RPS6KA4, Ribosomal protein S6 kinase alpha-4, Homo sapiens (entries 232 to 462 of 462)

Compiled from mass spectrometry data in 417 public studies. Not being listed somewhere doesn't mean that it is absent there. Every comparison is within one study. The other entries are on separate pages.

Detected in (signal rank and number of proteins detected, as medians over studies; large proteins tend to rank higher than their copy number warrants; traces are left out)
- pancreatic tumor: rank 4600 of 8200 (2 studies, 4400 to 4900)
- SKM-1 cells: rank 3900 of 6000 (1 study)
- OV81.2 cells: rank 4300 of 7200 (1 study)
- breast: rank 4100 of 6600 (2 studies, 3700 to 4600)
- Flp-In T-REx 293 cells: rank 4700 of 8300 (1 study)
- U1 cells (Homo sapiens with Human immunodeficiency virus 1): rank 4100 of 6400 (1 study)
- synovial membrane: rank 4300 of 7000 (1 study)
- JHOC-5 cells: rank 4300 of 6900 (2 studies, 3500 to 5000)
- pelvis bone marrow: rank 3800 of 5500 (1 study)
- brain: rank 4100 of 6300 (1 study)
- BT-20 cells: rank 4700 of 8100 (1 study)
- NB4 cells: rank 4000 of 6000 (1 study)
- HT-1080 cells: rank 4800 of 8500 (2 studies, 4300 to 5300)
- urothelial cells: rank 4500 of 7500 (1 study)
- dermal fibroblasts: rank 4200 of 6400 (3 studies, 2700 to 4900)
- A549-hACE2 cells: rank 4300 of 6700 (1 study)
- HCCLM3 cells: rank 4000 of 5800 (1 study)
- colon goblet cells: rank 4300 of 6800 (1 study)
- HEK293 cells: rank 4000 of 5900 (7 studies, 460 to 5500)
- induced pluripotent stem cells: rank 4500 of 7200 (1 study)
- A375 cells: rank 4800 of 8500 (2 studies, 4600 to 5000)
- A549-hACE2 cells (Homo sapiens with Severe acute respiratory syndrome coronavirus 2): rank 4300 of 6700 (1 study)
- cancer-associated fibroblasts: rank 4200 of 6400 (1 study)
- HFFF-TERT fibroblasts (Homo sapiens with Human betaherpesvirus 5): rank 4100 of 6200 (1 study)
- A549 cells: rank 4500 of 7300 (8 studies, middle half 4300 to 4600)
- metastatic pancreatic ductal adenocarcinoma tumor: rank 4400 of 7000 (1 study)
- cultured cancer cells: rank 4800 of 8300 (1 study)
- CD4+ T cells: rank 4600 of 7700 (2 studies, 4200 to 5000)
- Ishikawa cells: rank 4400 of 6800 (1 study)
- ovarian tumor: rank 5000 of 8900 (1 study)
- aortic endothelial cells: rank 4900 of 8600 (1 study)
- EOL-1 cells: rank 4100 of 5900 (1 study)
- KBM-7 cells: rank 4700 of 7500 (1 study)
- melanoma: rank 4600 of 7300 (3 studies, 3100 to 5000)
- SW620 cells: rank 4400 of 6800 (3 studies, 4300 to 5000)
- OCI-Ly1 cells: rank 4800 of 7900 (1 study)
- lymphoma cell lines: rank 5200 of 9100 (1 study)
- HFFF-TERT fibroblasts: rank 4500 of 6900 (2 studies, 3500 to 5500)
- fibroblasts: rank 4700 of 7300 (3 studies, 4200 to 4800)
- HEK293T cells: rank 5000 of 8500 (3 studies, 1900 to 5700)
- Hep3B2.1-7 cells: rank 4400 of 6600 (1 study)
- Ramos cells: rank 4400 of 6600 (1 study)
- SK-MEL-147 cells: rank 4900 of 8000 (1 study)
- HFFF-TERT fibroblasts (Homo sapiens with Vaccinia virus): rank 4600 of 6900 (2 studies, 3700 to 5500)
- glioma stem cells: rank 5100 of 8500 (2 studies, 4000 to 6200)
- OVCAR-8 cells: rank 4500 of 6600 (1 study)
- N/TERT-1 keratinocytes: rank 4600 of 6900 (1 study)
- lung tumor: rank 4500 of 6600 (2 studies, 4400 to 4600)
- MEL202 R625G-DEG cells: rank 4900 of 7900 (1 study)
- iPSC-derived astrocytes (Homo sapiens with JC polyomavirus): rank 4900 of 7600 (1 study)
- lentoid bodies: rank 5200 of 8700 (1 study)
- HepG2 cells: rank 5000 of 7800 (5 studies, 2600 to 5900)
- iPSC-derived endothelial cells: rank 4700 of 6700 (1 study)
- microglia: rank 4900 of 7200 (1 study)
- fibroblasts (Homo sapiens with Murine respirovirus): rank 5000 of 7300 (1 study)
- liver endothelial cells: rank 5300 of 8400 (1 study)
- WM239A cells: rank 4900 of 7200 (1 study)
- liver metastasis: rank 4900 of 7000 (1 study)
- cardiac endothelial cells: rank 5400 of 8400 (1 study)
- IMR-90 cells: rank 5100 of 7500 (1 study)
- K562 cells: rank 5400 of 8100 (1 study)
- mammary xenograft tumor (Homo sapiens with Mus musculus): rank 5600 of 8300 (1 study)
- endothelial colony forming cells: rank 5600 of 8300 (1 study)
- LP-1 cells: rank 5600 of 8100 (1 study)
- prostate cancer cells: rank 6200 of 9600 (1 study)
- SK-MEL-28 cells: rank 6700 of 11000 (1 study)
- LNCaP cells: rank 6000 of 8800 (1 study)
- KCNR cells: rank 6100 of 8700 (1 study)

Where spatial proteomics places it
- nucleus: U2OS cells, NCI-H2009 cells, CFBE41o- cells
- nucleus/chromatin: U2OS cells

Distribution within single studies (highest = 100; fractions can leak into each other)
- thyroid cancer cells 100, pleura cancer cell lines 86, pancreas cancer cell lines 61, upper aerodigestive tract cancer cell lines 61, down to endometrium cancer cell lines 27
- HCC1937 cells 100, HCC1954 cells 91, HCC70 cells 69, SK-BR-3 cells 64, down to HCC1187 cells 40
- HCC2157 cells 100, MDA-MB-231 cells 81, HCC1937 cells 71, MDA-MB-468 cells 68, down to BT-549 cells 49
- Kupffer cells 100, liver sinusoidal endothelial cells 27, hepatic stellate cells 14, hepatocytes 3
- foreskin fibroblasts 100, embryoid bodies 31, induced pluripotent stem cells 27
- HT-29 cells 100, RKO cells 57, induced pluripotent stem cells 23
- embryoid bodies 100, foreskin fibroblasts 84, embryonic stem cells 43
- ME-1 cells 100, MV4-11 cells 85, Kasumi-1 cells 73, KG-1a cells 68, down to HEL92.1.7 cells 4
- COG-LL-394h cells 100, Kasumi-10 cells 95, NALL-1 cells 91, SUP-B15 cells 88, down to TANOUE cells 31
- SU.86.86 cells 100, KYSE-270 cells 42, TT cells 40, COR-L24 cells 23
- CAL-33 cells 100, SK-N-AS cells 23, Jurkat cells 12, HEK293T cells 12
- RPE1 cells 100, HCT116 cells 98, U2OS cells 42, HEK293T cells 31
- PH5CH hepatocytes 100, HLF cells 97, HLE cells 96, SNU-387 cells 58, down to Huh7 cells 12
- A431 cells 100, NCI-H1975 cells 84, LPS141 cells 69, BLM cells 54, down to NCI-H2030 cells 16
- HPAC cells 100, AsPC-1 cells 88, Panc 10.05 cells 85, SW1990 cells 66, down to PANC-1 cells 12
- PH5CM-LTb1 cells 100, PH5CH-LTm cells 87, PH5CH cells 76, HLF cells 74, down to Huh7 cells 9
- MOLM-16 cells 100, NOMO-1 cells 41, K562 cells 28
- fractions of HEK293T cells: whole 100, microsomes 72, REEP5-positive ER membrane vesicles 47
- fractions of MDA-MB-231 cells: small extracellular vesicles 100, large extracellular vesicles 73, blebbisomes 50, motile vesicles 45

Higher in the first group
- SARS-CoV-2 infection (24 h) vs mock — human Calu-3 cells — 1.3-fold (n=3)
- STBD1 siRNA knockdown vs control siRNA — human clear cell renal cell carcinoma (ccRCC) cell line cells — 1.8-fold (n=3)
- embryoid body differentiation vs undifferentiated stem cells — embryoid bodies differentiated from human HS980 embryonic stem cells vs human HS980 embryonic stem cells — 2.2-fold (n=3)
- induced hepatocytes vs iPSCs, both control — induced hepatocytes differentiated from human iPSCs in culture vs human induced pluripotent stem cells — quantified only in iHep control (n=5)
- Ngn2-induced neurons (18 days) vs hiPSCs — human hiPSC-derived Ngn2-induced neurons vs human hiPSCs — 36-fold (n=2)
- iPSC-derived endothelial cells (day 21) vs undifferentiated iPSCs — human iPSC-derived endothelial cells vs human induced pluripotent stem cells — 7.7-fold (n=3)
- day 17 of differentiation vs day 0 — human induced pluripotent stem cells differentiated into keratinocytes in culture — 4.4-fold (n=5)
- day 11 of differentiation vs day 0 iPSCs — human Ff-I01 iPSCs differentiated into hepatocyte-like cells in 2D culture — 1.7-fold (n=3)
- day 21 of differentiation vs day 0 iPSCs — human Ff-I01 iPSCs differentiated into hepatocyte-like cells in 2D culture — 1.9-fold (n=3)
- MDA-MB-231 triple-negative breast cancer cells vs non-tumorigenic MCF-10A cells — human MDA-MB-231 breast cancer cells vs human MCF-10A breast epithelial cells — 1.6-fold (n=9)
- day 59 duct-like organoids vs day 13 pancreatic progenitors — pancreatic cells differentiated in vitro from human embryonic stem cell line HUES8 — 1.5-fold (n=3)
- 5 uM brequinar (7 days) vs DMSO — human PaTu-8902 pancreatic cancer cells — 1.4-fold (n=3)
- 48 h after enzymatic dissociation vs undissociated monolayer — human induced pluripotent stem cell-derived retinal pigment epithelium monolayers — 1.4-fold (n=3)

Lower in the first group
- 6 Gy irradiation (48 h) vs untreated, in PBRM1 knockout cells — human 1BR3-hTERT immortalized fibroblasts — 1.4-fold (n=2)
- gemcitabine (20 nM, 24 h) vs untreated — human A375 melanoma cells — 1.5-fold (n=3)
- EBV infection (2 days) vs uninfected — primary B cells isolated from human peripheral blood and cultured — 1.5-fold (n=3)
- EBV infection (4 days) vs uninfected — primary B cells isolated from human peripheral blood and cultured — 1.7-fold (n=3)
- EBV infection (7 days) vs uninfected — primary B cells isolated from human peripheral blood and cultured — 1.9-fold (n=3)
- EBV infection (14 days) vs uninfected — primary B cells isolated from human peripheral blood and cultured — 1.7-fold (n=3)
- BT-549 triple-negative breast cancer cells vs non-tumorigenic MCF-10A cells — human BT-549 breast cancer cells vs human MCF-10A breast epithelial cells — 1.9-fold (n=9)
- doxycycline-induced EWSR1-ERG knockdown vs untreated — human CHLA-25 Ewing sarcoma cells with doxycycline-inducible EWSR1-ERG shRNA — 1.9-fold (n=3)
- Torin plus ATR inhibitor vs Torin alone — cultured human cells (FamC set) — 1.4-fold (n=4)
- Torin plus ATR inhibitor vs Torin alone — cultured human cells (FamB set) — 1.5-fold (n=4)
- menadione vs untreated — human DU145 prostate cancer cells — 1.5-fold (n=4)
- HSV-1 infection 36 h vs 0 h — human gingival fibroblasts cultured in vitro — 1.7-fold (n=3)
- HSV-1 infection 48 h vs 0 h — human gingival fibroblasts cultured in vitro — 1.7-fold (n=3)
- HSV-1 infection 72 h vs 0 h — human gingival fibroblasts cultured in vitro — 1.5-fold (n=3)
- 5 µM FRB44 vs untreated — patient-derived GNS166 glioma stem cells cultured as adherent neural stem cell cultures — 1.6-fold (n=4)
- 5 µM FRB56 vs untreated — patient-derived GNS166 glioma stem cells cultured as adherent neural stem cell cultures — 1.8-fold (n=4)
- BI03058451 (1 µM, 24 h) vs DMSO — human HEK293 cells — 1.9-fold (n=3)
- CC-885 (1 µM, 24 h) vs DMSO — human HEK293 cells — 1.8-fold (n=3)
- chronic heat stress 39 °C for 1 day vs 37 °C, wild type — human HEK293T cells — 1.8-fold (n=3)
- chronic heat stress 39 °C for 4 days vs 37 °C, wild type — human HEK293T cells — 1.8-fold (n=3)
- chronic heat stress 39 °C for 1 day vs 37 °C, Hsp90α knockout — human HEK293T cells — 2.2-fold (n=3)
- chronic heat stress 39 °C for 4 days vs 37 °C, Hsp90α knockout — human HEK293T cells — 4.6-fold (n=3); this study has 2 more such comparisons
- abasic-modified miR-34a vs negative control siRNA — human HEK293T cells — 1.3-fold (n=5)
- MVA infection with cytosine arabinoside (18 h) vs mock-infected — human HFFF-TERT telomerase-immortalised foreskin fibroblasts — 1.5-fold (n=2)
- narciclasine (24 h) vs DMSO — human HMC3 microglial cells — 1.7-fold (n=3)
- Torin2 (24 h) vs DMSO — human HMC3 microglial cells — 1.7-fold (n=3)
- ionizing radiation-induced senescence vs proliferating cells — human hTERT RPE-1 retinal pigment epithelial cells — 2.7-fold (n=4)
- DMAG-17 (3 days) vs untreated — proliferative early-passage human IMR90 lung fibroblasts — 2.5-fold (n=3)
- serum starvation (0.01% FBS, 1 day) vs complete medium — proliferative early-passage human IMR90 lung fibroblasts — 1.9-fold (n=3)
- day 7 of neuronal induction vs undifferentiated iPSCs — human iPSC-derived cells carrying doxycycline-inducible NGN2, cultured feeder-free — quantified only in iPSC (n=3)
- iPSC 201B7 vs parental dermal fibroblasts — human induced pluripotent stem cells 201B7 vs human dermal fibroblasts HDF1388 in culture — 4.1-fold (n=3)
- day 7 of neuronal differentiation vs undifferentiated iPSCs — human KOLF2.1J iPSCs differentiated into neurons in culture — 2.6-fold (n=5)
- day 10 of neuronal differentiation vs undifferentiated iPSCs — human KOLF2.1J iPSCs differentiated into neurons in culture — 2.6-fold (n=5)
- day 14 of neuronal differentiation vs undifferentiated iPSCs — human KOLF2.1J iPSCs differentiated into neurons in culture — 1.8-fold (n=5)
- day 21 of neuronal differentiation vs undifferentiated iPSCs — human KOLF2.1J iPSCs differentiated into neurons in culture — 1.5-fold (n=5)
- LNCaP prostate cancer cells vs benign RWPE-1 cells, both in MEM — human LNCaP prostate cancer cells vs human RWPE-1 benign prostate epithelial cells — 1.7-fold (n=3)
- 10 nM R1881 vs ethanol vehicle — human LNCaP cells grown in charcoal-stripped serum medium — quantified only in vehicle (n=3)
- compound T (48 h) vs DMSO — human LNCaP cells — 3.3-fold (n=3)
- M1 macrophages vs monocytes — monocyte-derived myeloid cells from healthy human blood donors vs monocytes from healthy human blood donors — 2.5-fold (n=3)
- palbociclib (7 days) vs DMSO, in serum-containing medium — human MDA-MB-231 breast cancer cells — 1.5-fold (n=2)
- palbociclib (7 days) vs DMSO, serum-free medium for the last 24 h — human MDA-MB-231 breast cancer cells — 1.4-fold (n=3)
- M1 polarization (LPS + IFN-gamma) vs M2 polarization (IL-4 + IL-13) — in vitro polarized macrophages derived from blood monocytes of healthy donors — quantified only in M2 macrophages (n=3)
- doxycycline-induced CDS2 knockout vs DMSO vehicle — human OMM2.5 uveal melanoma cells expressing Cas9 with a doxycycline-inducible CDS2 sgRNA — 1.5-fold (n=3)
- RMC-7977 (168 h) vs DMSO — human PANC-1 pancreatic cancer cells — 2.1-fold (n=3)
- compound T (48 h) vs DMSO — human PC3 cells — 2.6-fold (n=3)
- day 3 vs day 0 of neuronal induction, 2D culture — human ReNcell neural stem cells differentiated into neurons — 1.4-fold (n=2)
- day 8 vs day 0 of neuronal induction, 2D culture — human ReNcell neural stem cells differentiated into neurons — 1.7-fold (n=2)
- 10 µM TBBPA vs DMSO (8 days) — in vitro differentiated human SGBS adipocytes — 1.9-fold (n=4)
- differentiation for 10 days vs undifferentiated, wild type — human SH-SY5Y neuroblastoma cells — 2-fold (n=3)
- Semliki Forest virus infection vs mock — human THP-1 cells — 1.6-fold (n=4)
- TBXT-inhibiting DARPin D4 vs control DARPin E3_5, both with IGFBP3 knockout — human UM-Chor1 chordoma cells expressing Cas9 — 1.5-fold (n=3)
- aging vs control — human WI-38 fibroblast cells — 2.4-fold

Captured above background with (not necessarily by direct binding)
- FLAG-MAPK1 pull-down vs empty vector pull-down — anti-FLAG pull-downs from human HCT116 colon cancer cells — 5.2-fold (n=6)
- RPN11-tag pull-down vs untagged wild-type control, both crosslinked — streptavidin pull-downs from human HCT116 cells — quantified only in RPN11 bait (n=2)
- XO44 probe vs no probe — XO44 kinase-probe pull-downs from human HEK293T cells — quantified only in probe only (n=2)
- POU5F1B-HA pull-down vs GFP control — anti-HA pull-downs from human HT29 colorectal cancer cells with doxycycline-induced transgene — 2.1-fold (n=3)
- XO44 probe vs DMSO without probe — streptavidin pull-downs from human MV4-11 cells — quantified only in MV4-11 XO44 (n=2)
- XO44 probe vs no-probe vehicle — XO44 probe pull-downs from human MV4-11 cells — 8.5-fold (n=2)
- 1 µM XO44 probe vs no probe (DMSO only) — XO44 probe pull-downs from human MV4-11 cells — 25-fold (n=2)
- PPP4R3A-Venus vs Venus alone, V5 control cells, untreated — affinity purifications from human OVCAR5 cells — quantified only in V5 R3A (n=3)
- TurboID-TRIM52 pull-down vs TurboID-EGFP pull-down, both with epoxomicin — streptavidin pull-downs of biotinylated proteins from human RKO cells expressing TurboID-TRIM52 vs streptavidin pull-downs of biotinylated proteins from human RKO cells expressing TurboID-EGFP — 3-fold (n=3)
- XO44 probe vs DMSO without probe — streptavidin pull-downs from human RPE1 cells — quantified only in RPE1 XO44 (n=2)
- AR pull-down vs normal rabbit serum control pull-down, both with DHT for 2 h — RIME chromatin pull-downs from human VCaP cells — quantified only in AR DMSO DHT (n=3)

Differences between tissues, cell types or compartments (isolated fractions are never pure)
- fibroblasts vs iPSCs — Homo sapiens — 3.5-fold higher (n=3)
- foreskin fibroblasts vs H9 embryonic stem cells — Homo sapiens — 1.5-fold higher (n=3)
- foreskin fibroblasts vs HS980 embryonic stem cells — Homo sapiens — 1.9-fold higher (n=3)
- microsomes vs cell lysate — human HEK293T cells expressing cleavable epitope-tagged REEP5 — 1.4-fold lower (n=3)
- HepG2 cells vs PH5CH hepatocytes — Homo sapiens — 3.5-fold lower (n=3)
- HT-29 cells vs iPSCs — Homo sapiens — 4.3-fold higher (n=3)
- MoVes vs small EVs — extracellular vesicles from human MDA-MB-231 breast cancer cells — 2.1-fold lower (n=3)
- RKO cells vs iPSCs — Homo sapiens — 2.5-fold higher (n=3)

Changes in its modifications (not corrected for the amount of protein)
- S196 phosphorylation (O75676): 10% serum (10 min) vs untreated — human cardiac myocytes (HCM) in culture — 4.7-fold higher (n=4)
- S196 phosphorylation (O75676): 10% serum (10 min) vs untreated — human HaCaT cells — 18-fold higher (n=4)
- S196 phosphorylation (O75676): additional 10% serum (10 min) vs untreated — human SU-DHL-4 cells — 4.2-fold higher (n=4)
- S343 phosphorylation (O75676): 10% serum (10 min) vs untreated — human BT-474 cells — 6-fold higher (n=4)
- S343 phosphorylation (O75676): 10% serum (10 min) vs untreated — human cardiac myocytes (HCM) in culture — 17-fold higher (n=4)
- S343 phosphorylation (O75676): 10% serum (10 min) vs untreated — human DLD-1 cells — 6.6-fold higher (n=4)
- S343 phosphorylation (O75676): monkeypox virus infection (12 h) vs mock — human foreskin fibroblast HFF-1 cells — 2-fold higher (n=5)
- S343 phosphorylation (O75676): monkeypox virus infection (24 h) vs mock — human foreskin fibroblast HFF-1 cells — 2.4-fold higher (n=5)
- S343 phosphorylation (O75676): USP7 inhibitor (2 h) vs untreated — human retinal pigment epithelial cells — 1.3-fold higher (n=3)
- S343 phosphorylation (O75676): DYRK1B-SFB overexpression (doxycycline, 36 h) vs DYRK1B control line — human RPE1 epithelial cells — 3.7-fold higher (n=2)
- S347 phosphorylation (O75676): 10% serum (10 min) vs untreated — human BT-474 cells — 1.9-fold higher (n=4)
- S347 phosphorylation (O75676): 10% serum (10 min) vs untreated — human cardiac myocytes (HCM) in culture — 1.6-fold lower (n=4)
- S347 phosphorylation (O75676): 10% serum (10 min) vs untreated — human DLD-1 cells — 1.7-fold higher (n=4)
- S347 phosphorylation (O75676): 10% serum (10 min) vs untreated — human HaCaT cells — 2.4-fold higher (n=4)
- S347 phosphorylation (O75676): monkeypox virus infection (12 h) vs mock — human foreskin fibroblast HFF-1 cells — 2-fold higher (n=5)
- S347 phosphorylation (O75676): monkeypox virus infection (24 h) vs mock — human foreskin fibroblast HFF-1 cells — 2.4-fold higher (n=5)
- S347 phosphorylation (O75676): DYRK1B-SFB overexpression (doxycycline, 36 h) vs DYRK1B control line — human RPE1 epithelial cells — 2.5-fold higher (n=2)
- S347 phosphorylation (O75676): SCF (8 min) vs untreated — human skin-derived mast cells cultured from skin — quantified only in SCF 8 min (n=3)
- S347 phosphorylation (O75676): SCF (30 min) vs untreated — human skin-derived mast cells cultured from skin — quantified only in SCF 30 min (n=3)
- S347 phosphorylation (O75676): SCF (8 min) vs untreated — human skin-derived mast cells cultured from foreskin tissue — quantified only in SCF 8 min (n=3)
- S347 phosphorylation (O75676): SCF (30 min) vs untreated — human skin-derived mast cells cultured from foreskin tissue — quantified only in SCF 30 min (n=3)
- S360 phosphorylation (O75676): 10% serum (10 min) vs untreated — human DLD-1 cells — 30-fold higher (n=4)
- S634 phosphorylation (O75676): okadaic acid vs untreated — human retinal pigment epithelial cells — 1.6-fold higher (n=3)
- S678 phosphorylation (O75676): 10% serum (10 min) vs untreated — human cardiac myocytes (HCM) in culture — 4.1-fold higher (n=4)
- S678 phosphorylation (O75676): 10% serum (10 min) vs untreated — human DLD-1 cells — 1.9-fold higher (n=4)
- S678 phosphorylation (O75676): 10% serum (10 min) vs untreated — human HaCaT cells — 8.3-fold higher (n=4)
- S678 phosphorylation (O75676): USP7 inhibitor (2 h) vs untreated — human retinal pigment epithelial cells — 2.3-fold higher (n=3)
- S678 phosphorylation (O75676): USP7 inhibitor (4 h) vs untreated — human retinal pigment epithelial cells — 2-fold higher (n=2)
- S678 phosphorylation (O75676): okadaic acid vs untreated — human retinal pigment epithelial cells — 1.8-fold higher (n=3)
- S681 phosphorylation (O75676): 10% serum (10 min) vs untreated — human BT-474 cells — 10-fold higher (n=4)
- S681 phosphorylation (O75676): additional 10% serum (10 min) vs untreated — human SU-DHL-4 cells — 3.4-fold lower (n=4)
- S682 phosphorylation (O75676): 10% serum (10 min) vs untreated — human HaCaT cells — 490-fold higher (n=4)
- S682 phosphorylation (O75676): Salmonella infection (30 min) vs uninfected — human HCT116 cells — 3.9-fold higher (n=3)
- S682 phosphorylation (O75676): Salmonella infection (2 h) vs uninfected — human HCT116 cells — 3.1-fold higher (n=3)
- S682 and/or T687 phosphorylation (O75676): monkeypox virus infection (24 h) vs mock — human foreskin fibroblast HFF-1 cells — quantified only in MPXV 24 h (n=5)
- S721 phosphorylation (O75676): 10% serum (10 min) vs untreated — human HaCaT cells — 13-fold higher (n=4)
- S737 phosphorylation (O75676): 30 min anti-IgM stimulation vs unstimulated, both with DMSO solvent — human BL-2 Burkitt lymphoma cells — 4-fold higher (n=2)
- S737 phosphorylation (O75676): vvDD-IL2 vaccinia virus infection vs mock — human PANC-1 pancreatic carcinoma cells — 2.5-fold higher (n=4)
- S745 phosphorylation (O75676): HBSS starvation (1 h) vs fed DMEM — human A549 cells — 1.8-fold higher (n=6)
- S745 phosphorylation (O75676): USP7 inhibitor (2 h) vs untreated — human retinal pigment epithelial cells — 1.6-fold higher (n=3)
- S745 phosphorylation (O75676): USP7 inhibitor (4 h) vs untreated — human retinal pigment epithelial cells — 1.6-fold higher (n=2)
- S745 phosphorylation (O75676): okadaic acid vs untreated — human retinal pigment epithelial cells — 2-fold higher (n=3)
- S745 phosphorylation (O75676): DYRK1A(WT)-SFB overexpression vs parental — human RPE-1 retinal pigment epithelial cells — 2.4-fold lower (n=4)
- S745 phosphorylation (O75676): kinase-dead DYRK1A(K188R)-SFB vs wild-type DYRK1A-SFB overexpression — human RPE-1 retinal pigment epithelial cells — 2.1-fold higher (n=4)
- S745 phosphorylation (O75676): SCF (30 min) vs untreated — human skin-derived mast cells cultured from skin — 3-fold lower (n=3)
- S745 phosphorylation (O75676): SCF (30 min) vs untreated — human skin-derived mast cells cultured from foreskin tissue — 3-fold lower (n=3)
- T687 phosphorylation (O75676): hypoxia and glucose deprivation vs normoxia and glucose-replete — human 5637 bladder cancer cells — 3.2-fold higher (n=3)
- T687 phosphorylation (O75676): HBSS starvation (1 h) vs fed DMEM — human A549 cells — 3.1-fold higher (n=6)
- T687 phosphorylation (O75676): 10% serum (10 min) vs untreated — human BT-474 cells — 11-fold higher (n=4)
- T687 phosphorylation (O75676): Salmonella infection (30 min) vs uninfected — human HCT116 cells — 3.9-fold higher (n=3)
- T687 phosphorylation (O75676): Salmonella infection (2 h) vs uninfected — human HCT116 cells — 3.1-fold higher (n=3)
- T687 phosphorylation (O75676): cisplatin for 24 h vs untreated, V5 control cells — human OVCAR5 ovarian cancer cells — quantified only in V5 cisplatin 24h (n=4)
- T687 phosphorylation (O75676): USP7 inhibitor (2 h) vs untreated — human retinal pigment epithelial cells — 1.8-fold higher (n=3)
- T687 phosphorylation (O75676): USP7 inhibitor (4 h) vs untreated — human retinal pigment epithelial cells — 1.5-fold higher (n=2)
- T687 phosphorylation (O75676): differentiated adipocytes (solvent) vs preadipocytes — differentiated human SGBS adipocytes at day 12 vs human SGBS preadipocytes — 3.8-fold higher (n=4)
- T687 phosphorylation (O75676): additional 10% serum (10 min) vs untreated — human SU-DHL-4 cells — 3-fold lower (n=4)
- T687 phosphorylation (O75676): hypoxia and glucose deprivation vs normoxia and glucose-replete — human T24 bladder cancer cells — 2.1-fold higher (n=3)
- Y359 phosphorylation (O75676): 10% serum (10 min) vs untreated — human MIA PaCa-2 cells — 3.4-fold higher (n=4)